**F9W2W3 1,4-alpha-glucan branching enzyme in Glycine max**

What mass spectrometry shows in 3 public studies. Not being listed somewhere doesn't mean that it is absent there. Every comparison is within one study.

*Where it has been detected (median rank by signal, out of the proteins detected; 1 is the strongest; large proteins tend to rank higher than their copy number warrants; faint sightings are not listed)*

leaf [#2300 of 7200 (1 study)]
alternative protein food [#2300 of 4300 (1 study)]
seed [#2200 of 3500 (1 study)]